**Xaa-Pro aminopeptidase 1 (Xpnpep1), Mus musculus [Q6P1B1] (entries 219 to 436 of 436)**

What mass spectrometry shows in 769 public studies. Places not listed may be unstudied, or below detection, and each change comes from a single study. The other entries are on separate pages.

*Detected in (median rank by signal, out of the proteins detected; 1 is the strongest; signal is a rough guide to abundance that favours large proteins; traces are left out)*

- rectus femoris muscle; #1100 of 2700 (1 study)
- heart left ventricle; #1200 of 3500 (4 studies, 860 to 1400)
- γδT17 cells; #1600 of 6100 (1 study)
- colon; #1200 of 3400 (11 studies, middle half 1100 to 1400)
- sciatic nerve; #1700 of 6400 (5 studies, 750 to 2300)
- corpus callosum; #1500 of 5100 (2 studies, 1100 to 1900)
- aortic root; #1000 of 2400 (1 study)
- microglia; #1500 of 5200 (9 studies, middle half 1100 to 1800)
- pre-B cells; #1200 of 3000 (2 studies, 890 to 1400)
- cerebellum; #1300 of 3600 (11 studies, middle half 1000 to 1400)
- extensor digitorum longus muscle; #1200 of 3400 (2 studies, 930 to 1500)
- heart; #1300 of 3800 (30 studies, middle half 1100 to 1700)
- Paneth cells; #1400 of 4600 (1 study)
- pancreatic cancer organoids; #1500 of 5100 (1 study)
- Paneth cells (Mus musculus with Salmonella enterica); #1500 of 4600 (1 study)
- dorsal root ganglion; #1900 of 7900 (3 studies, 1500 to 2100)
- liver; #1500 of 5100 (77 studies, middle half 1200 to 1800)
- pancreatic islets; #1700 of 5900 (5 studies, 1000 to 2500)
- induced regulatory T cells; #1300 of 3800 (1 study)
- skin; #1100 of 2600 (4 studies, 1000 to 1500)
- flexor digitorum brevis muscle; #900 of 1700 (1 study)
- kidney cortex; #920 of 1700 (2 studies, 830 to 1000)
- left ventricle; #1500 of 4700 (6 studies, 1100 to 1900)
- morula; #1300 of 3300 (3 studies, 950 to 2200)
- gonadal white adipocytes; #2000 of 7600 (1 study)
- bone marrow-derived dendritic cells; #1200 of 2900 (2 studies, 1100 to 1300)
- bone marrow pro/pre-B cells; #1400 of 4200 (1 study)
- tibialis anterior muscle; #1200 of 3000 (1 study)
- EpH4 cells; #960 of 1800 (1 study)
- hepatocytes; #1600 of 4900 (4 studies, 740 to 4100)
- Pfa1 cells; #1400 of 4100 (1 study)
- prostate; #1300 of 3100 (2 studies, 1200 to 1300)
- oocytes; #1400 of 3900 (2 studies, 970 to 1900)
- hematopoietic progenitor cells; #1800 of 6600 (1 study)
- GT1-7 cells; #1400 of 3700 (1 study)
- brainstem; #1600 of 5000 (2 studies, 1200 to 2000)
- forebrain excitatory neurons; #1600 of 4700 (1 study)
- gastrocnemius muscle; #1400 of 3800 (4 studies, 1100 to 2100)
- right ventricle; #1600 of 4900 (3 studies, 1200 to 1800)
- activated CD4+ T cells; #1600 of 4600 (2 studies, 1200 to 1900)
- kidney abscess (Mus musculus with Staphylococcus aureus); #1100 of 2100 (1 study)
- aortic arch; #960 of 1700 (1 study)
- RIL-175 cells; #1000 of 1900 (1 study)
- tendon; #1300 of 3000 (2 studies, 1200 to 1300)
- inhibitory forebrain neurons; #1500 of 3800 (1 study)
- abscess interface (Mus musculus with Staphylococcus aureus); #1100 of 2200 (1 study)
- pulmonary artery smooth muscle cells; #1200 of 2200 (1 study)
- hepatoma cells; #2300 of 8600 (1 study)
- neural stem cells; #1600 of 4000 (3 studies, 960 to 1800)
- ear dermis; #1100 of 2000 (1 study)
- muscle-tendon junction; #1500 of 3400 (1 study)
- type II pneumocytes; #1000 of 1600 (1 study)
- suprachiasmatic nucleus; #980 of 1500 (1 study)
- bone marrow-derived macrophages (Mus musculus with Mycobacterium avium); #1200 of 2100 (1 study)
- primary myoblasts; #1800 of 5000 (2 studies, 1100 to 2500)
- Pfa1 embryonic fibroblasts; #1100 of 1900 (1 study)
- lung neutrophils; #1600 of 4000 (2 studies, 1500 to 1700)
- muscle satellite cells; #1300 of 2700 (1 study)
- colonic mucus; #1000 of 1500 (1 study)
- cortical GFP-negative cells; #1600 of 3900 (2 studies, 1300 to 1900)
- circle of Willis; #1700 of 4000 (1 study)
- mesangial cells; #1600 of 3500 (1 study)
- spinal cord; #1500 of 3300 (5 studies, 840 to 1700)
- back skin dermis; #1200 of 1900 (1 study)
- pancreatic cancer cells; #2300 of 7100 (1 study)
- hypothalamus; #2200 of 6200 (6 studies, 1300 to 4000)
- quadriceps muscle; #1800 of 4200 (2 studies, 1800 to 1900)
- peritoneal exudate cells; #2000 of 4700 (1 study)
- marginal zone B cells; #2000 of 4900 (1 study)
- splenic marginal zone B cells; #2000 of 4900 (1 study)
- medial prefrontal cortex; #1400 of 2400 (1 study)
- brain endothelial cells; #1700 of 3700 (6 studies, 380 to 2300)
- brown adipose tissue; #2000 of 4600 (9 studies, middle half 1800 to 2100)
- adipose tissue; #2300 of 6500 (1 study)
- aorta; #1900 of 4000 (4 studies, 1100 to 2500)
- 8-cell embryo; #1900 of 3900 (2 studies, 1500 to 2400)
- alveolar type 2 cells; #1900 of 3700 (1 study)
- intestinal epithelial cells; #2700 of 7300 (1 study)
- peritoneal macrophages; #2600 of 6800 (1 study)
- cerebrospinal fluid; #1700 of 2800 (1 study)
- ventral tegmental area; #1800 of 3200 (1 study)
- Y1 cells; #1900 of 3400 (1 study)
- colon epithelium (Mus musculus with Citrobacter rodentium); #2600 of 6300 (1 study)
- superior mesenteric artery; #1700 of 2400 (1 study)
- gastric epithelial cells; #2200 of 4400 (1 study)
- naive CD8+ T cells; #2400 of 4700 (2 studies, 2200 to 2600)
- natural killer cells; #2400 of 4600 (1 study)
- cortical thymic epithelial cells; #1900 of 2900 (1 study)
- mini-oocytes; #2800 of 6000 (1 study)
- late 2-cell embryo; #3200 of 5200 (2 studies, 3000 to 3300)
- splenic red pulp macrophages; #3600 of 6400 (1 study)
- mammary xenograft tumor (Homo sapiens with Mus musculus); #4100 of 8100 (1 study)
- hippocampal graft (Homo sapiens with Mus musculus); #4700 of 7600 (1 study)

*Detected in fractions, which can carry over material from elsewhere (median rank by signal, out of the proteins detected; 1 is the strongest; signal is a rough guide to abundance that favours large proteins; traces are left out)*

- small intestinal epithelial cells, cytosol; #320 of 4900 (1 study)
- small intestine, extracellular vesicles; #150 of 900 (1 study)
- embryonic fibroblasts, cytoplasm; #260 of 2000 (1 study)
- MH-S cells, extracellular vesicles; #420 of 4300 (1 study)
- C2C12 cells, cytoplasm; #540 of 6900 (1 study)
- Renca cells, extracellular vesicles; #200 of 840 (1 study)
- dermal microvascular endothelial cells, extracellular vesicles; #400 of 3300 (1 study)
- bone marrow, cytoplasm; #610 of 7300 (1 study)
- cortical neuron neurites, neurites; #510 of 4500 (1 study)
- primary myoblasts, cytoplasm; #520 of 3800 (1 study)
- placenta, extracellular vesicles; #290 of 1200 (1 study)
- embryonic stem cells, cytosol; #490 of 3300 (1 study)
- striatum synaptosomes, synaptosomes; #430 of 2500 (1 study)
- SCLC cells, extracellular vesicles; #410 of 2300 (1 study)
- hippocampus, cytosol; #780 of 7800 (1 study)
- gastrocnemius muscle, soluble fraction; #600 of 4300 (1 study)
- astrocytes, culture medium; #540 of 3400 (1 study)
- bone marrow-derived macrophages, culture medium; #330 of 1200 (1 study)
- brain endothelial cells, culture medium; #440 of 2000 (1 study)
- cortical neurons, membranes; #460 of 2100 (1 study)
- cancer-associated fibroblasts, culture medium; #590 of 3400 (1 study)
- fibroblasts, culture medium; #440 of 1900 (2 studies, 330 to 560)
- pancreatic cancer cells, culture medium; #550 of 2800 (1 study)
- embryonic stem cells, chromatin; #940 of 7900 (1 study)
- heart left ventricle, soluble fraction; #800 of 5500 (1 study)
- retina photoreceptor segments, photoreceptor segments; #590 of 3000 (1 study)
- cerebral cortex, cytosol; #1000 of 8200 (1 study)
- embryonic stem cells, nucleus; #740 of 4200 (1 study)
- mesothelial cells, cytosol; #750 of 4200 (1 study)
- hepatic stellate cells, cytosol; #650 of 3100 (1 study)
- cortical neuron soma, soma; #930 of 5800 (1 study)
- iKras PDAC cells, OOPS organic phase; #630 of 2600 (1 study)
- bone marrow neutrophils, neutrophil extracellular traps; #870 of 4600 (1 study)
- liver, cytoplasm; #1100 of 6600 (1 study)
- cerebral cortex, synaptoneurosomes; #1200 of 8600 (1 study)
- retina outer nuclear layer, outer nuclear layer; #780 of 3200 (1 study)
- bone marrow neutrophils, neutrophil extracellular traps (Mus musculus with SFTS virus); #940 of 4200 (1 study)
- 9091 pancreatic cancer cells, culture medium; #800 of 2700 (1 study)
- stem cells, chromatin; #1000 of 4300 (1 study)
- liver, post-nuclear supernatant; #990 of 3800 (1 study)
- embryonic fibroblasts, membranes; #980 of 3700 (1 study)
- frontal cortex, synaptosomes; #900 of 3000 (1 study)
- hippocampus, synaptosomes; #1400 of 6400 (2 studies, 850 to 1900)
- pancreas, soluble fraction; #1100 of 4000 (1 study)
- cerebral cortex, synaptosomes; #1400 of 6400 (2 studies, 950 to 1800)
- striatum, synaptosomes; #1600 of 7800 (1 study)
- brain endothelial cells, extracellular vesicles; #1300 of 4900 (1 study)
- brain microvessels, microvascular fragments; #1900 of 9100 (1 study)
- small intestinal epithelial cells, membranes; #1600 of 6400 (1 study)
- mesothelial cells, membranes; #1800 of 6000 (1 study)
- bone marrow, membranes; #2500 of 8500 (1 study)

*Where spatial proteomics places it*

- cytosol; E14TG2a cells, RAW264.7 cells
- actin-binding proteins; cortical neurons
- cytoplasm; liver

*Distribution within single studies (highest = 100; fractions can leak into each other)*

- kidney 100, spleen 14, lung 13, thymus 11
- blastocyst 100, morula 64, 8-cell embryo 53, 4-cell embryo 40, down to MII oocytes 10
- BV-2 cells 100, cultured microglia 45, microglia 18
- kidney 100, brain 65, liver 56
- small intestine 100, kidney 73, bone marrow 61, spleen 51, down to liver 22
- paw skin 100, sciatic nerve 33, dorsal root ganglion 28, dorsal spinal cord 20
- fractions of neural stem cells: cytosol 100, whole 48, nucleus 12
- fractions of 4T1 cells: large extracellular vesicles 100, small extracellular vesicles 85, 2800 g pellet 76, blebbisomes 45, down to motile vesicles 42

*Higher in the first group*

- secreted proteins in concentrated culture supernatant of mouse 9091 pancreatic cancer cells; trametinib plus nintedanib (3 days) vs untreated: 1.7-fold (n=3)
- aorta segments of adult male Ldlr-/- mice; angiotensin II infusion vs saline: 2.1-fold (n=48)
- splenic CD23+ B cells from mice, purified and stimulated in vitro; TLR9 ligand added vs none, in wild-type B cells stimulated with anti-IgM and anti-CD40: 1.4-fold (n=4)
- splenic CD23+ B cells from mice, purified and stimulated in vitro; TLR9 ligand added vs none, in Rock1 knockout B cells stimulated with anti-IgM and anti-CD40: 1.3-fold (n=4)
- cultured mouse cells with mutant ZNG1 vs cultured mouse cells with wild-type ZNG1; ZNG1 mutant vs wild type, both with Beng50: 1.6-fold (n=4)
- mouse embryonic fibroblasts and early iPSC colonies during reprogramming with Yamanaka factors; day 3 vs day 0 of reprogramming, CYLD-deficient: 1.6-fold (n=3)
- medium conditioned for 24 h by gonadal white adipose tissue adipocytes from high-fat-diet-fed mice; medium from Atg7 knockout adipocytes vs medium from wild type adipocytes, both on high-fat diet: 1.6-fold (n=4)
- mini-gut organoids grown from mouse Lgr5+ intestinal stem cells in Matrigel; differentiated enterocyte-like state (Wnt inhibition with IWP-2) vs crypt-like state (Wnt stimulation with CHIR99021): 1.9-fold (n=3)
- mini-gut organoids grown in Matrigel from mouse Lgr5+ intestinal stem cells; differentiated (Wnt inhibition, IWP-2) vs crypt-like (Wnt stimulation, CHIR99021): 1.9-fold (n=3)
- kidney of C57BL/6J mice; 4 weeks vs 1 week of age: 2.3-fold (n=10)
- mouse oocytes and preimplantation embryos; late 2-cell embryo vs late 1-cell embryo: 2-fold (n=3)
- leukemia stem cell-enriched GFP+Kit+ bone marrow cells from mice transplanted with LSK cells transduced with an oncogene; AML1-ETO-driven vs MLL-AF9-driven leukemia: 1.7-fold (n=4)
- cultured primary mouse mast cells; IL-4 vs untreated: 1.6-fold (n=4)
- cultured primary mouse mast cells; IL-4 and IL-33 vs untreated: 1.5-fold (n=4)
- cultured primary mouse mast cells; IgE, IL-4 and IL-33 vs untreated: 1.7-fold (n=4)
- SILAC heavy-labelled mouse MIN6 insulinoma cells; lean-mouse adipocyte EVs (ultracentrifugation) vs vehicle: 1.7-fold (n=4)
- SILAC heavy-labelled mouse MIN6 insulinoma cells; obese-mouse adipocyte EVs (ultracentrifugation) vs vehicle: 1.5-fold (n=4)
- sorted male germ cells from mouse testis; round spermatids vs late diplotene spermatocytes: 1.9-fold (n=3)
- flow-sorted splenic CD4+ T cells from Plasmodium chabaudi-infected mice at day 6 of infection; activated (CD11a-positive) vs control (CD11a-negative) CD4+ T cells, in wild-type mice: 1.8-fold (n=3)
- flow-sorted splenic CD4+ T cells from Plasmodium chabaudi-infected mice at day 6 of infection; activated (CD11a-positive) vs control (CD11a-negative) CD4+ T cells, in P2rx7 knockout mice: 2.5-fold (n=3)

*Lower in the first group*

- conditioned medium of lethally irradiated mouse 3T3-J2 fibroblast feeder cells; low-quality vs standard-quality feeder layer, medium at 6 h: 3-fold (n=3)
- conditioned medium of lethally irradiated mouse 3T3-J2 fibroblast feeder cells; low-quality vs standard-quality feeder layer, medium at 16 h: 1.6-fold (n=3)
- primary CD4+ T cells from mice transduced with an empty vector; CD3/CD28 activation for 48 h vs non-stimulated, empty vector: 1.6-fold (n=4)
- decellularized extracellular matrix of colon from mice; DSS colitis day 80 vs healthy: 3.4-fold (n=5)
- EpCAM+ colonic epithelial cells sorted from distal colon of C57BL/6 mice; wild-type C. rodentium-attached cells (6 dpi) vs uninfected: 1.7-fold (n=3)
- EpCAM+ colonic epithelial cells sorted from distal colon of C57BL/6 mice; CRM12 C. rodentium-attached cells (6 dpi) vs uninfected: 1.5-fold (n=3)
- mouse embryonic fibroblasts and early iPSC colonies during reprogramming with Yamanaka factors; CYLD-deficient vs wild-type, day 3 of reprogramming: 2-fold (n=3)
- mouse embryonic fibroblasts and early iPSC colonies during reprogramming with Yamanaka factors; CYLD-deficient vs wild-type, day 4 of reprogramming: 2.3-fold (n=3)
- mouse embryonic stem cells (E14TG2a) differentiated towards epiblast-like cells; 48 h of epiblast-like cell induction vs untreated: 1.5-fold (n=4)
- mouse embryonic stem cells (E14TG2a) differentiated towards epiblast-like cells; 72 h of epiblast-like cell induction vs untreated: 1.7-fold (n=4)
- mouse embryonic stem cell-derived gastruloids; 48 h vs 0 h: 1.6-fold (n=3)
- mouse embryonic stem cell-derived gastruloids; 72 h vs 0 h: 2.1-fold (n=3)
- mouse embryonic stem cell-derived gastruloids; 96 h vs 0 h: 1.7-fold (n=3)
- hypothalamus of male diet-induced obese C57BL/6J mice; GLP-1RA vs vehicle: 1.8-fold (n=5)
- hypothalamus of male diet-induced obese C57BL/6J mice; GLP-1RA/tesaglitazar conjugate vs vehicle: 1.9-fold (n=5)
- kidney of adult mice; unilateral ureteral obstruction vs sham operation: 2-fold (n=5)
- kidney of mice with hepatocyte-specific Uox deletion and control mice; liver-specific Uox knockout vs control: 1.6-fold (n=6)
- liver of mice; Suox knockout vs wild type: 1.9-fold (n=5)
- mouse NIH-3T3 fibroblasts; valinomycin with oleic acid vs valinomycin alone: 1.6-fold (n=3)
- oocytes isolated from mouse ovaries; postnatal day 5 vs day 2: 1.6-fold (n=6)
- oocytes isolated from mouse ovaries; postnatal day 15 vs day 10: 1.8-fold (n=6)

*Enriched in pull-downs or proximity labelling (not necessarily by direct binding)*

- anti-AP-2α pull-downs from embryonic mouse telencephalon (cortex) lysates vs anti-IgG pull-downs from embryonic mouse telencephalon (cortex) lysates; AP-2α pull-down vs control IgG: quantified only in AP-2α pull-down (n=5)
- streptavidin pull-downs from mouse N2a cells stably expressing myc-APEX2-CCNF; APEX2-CCNF biotinylation with biotin-phenol vs without biotin-phenol: quantified only in with biotin-phenol (n=3)

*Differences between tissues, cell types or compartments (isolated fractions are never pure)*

- extracellular vesicles from mouse 4T1 breast cancer cells; MoVes vs small EVs: 1.8-fold lower (n=3)
- extracellular vesicles from mouse 4T1 breast cancer cells; MoVes vs large EVs: 2.7-fold lower (n=3)
- Mus musculus; brain capillary fraction vs whole brain lysate: 3.8-fold lower (n=4)
- Mus musculus; isolated brain endothelial cells vs full brain tissue: 1.5-fold lower (n=4)
- Mus musculus; GFP-positive interneurons vs GFP-negative cells, both sham: 3.5-fold lower (n=6)
- Mus musculus; kidney vs brain: 1.5-fold higher (n=2)
- Mus musculus nuclear extract; kidney vs liver, ZT4: 3.2-fold higher (n=3)
- Mus musculus nuclear extract; kidney vs liver, ZT7: 3.2-fold higher (n=3)
- Mus musculus nuclear extract; kidney vs liver, ZT10: 11-fold higher (n=3)
- Mus musculus; Lgr5-high cells vs Lgr5-low cells: 1.6-fold lower (n=12)
- Mus musculus; liver vs kidney: 2-fold lower (n=4)
- Mus musculus; liver vs brain: 1.4-fold lower (n=2)
- Mus musculus; lung vs kidney: 9.3-fold lower (n=3)
- Mus musculus nuclear extract; lung vs liver, ZT7: 4.2-fold higher (n=3)
- Mus musculus; mesangial cells vs endothelial cells: 1.7-fold lower (n=5)
- mouse neural stem cells; nucleus vs whole cell input: 4-fold lower (n=4)
- mouse neural stem cells; nucleus vs cytosol: 8.4-fold lower (n=4)
- Mus musculus T-cell blasts; TIS vs parental cell lysate: 1.7-fold lower (n=3)
- Mus musculus T-cell blasts; exosomes vs parental cell lysate: 4.6-fold lower (n=3)
- Mus musculus T-cell blasts; TIS vs parental cell lysate: 3.5-fold lower (n=3)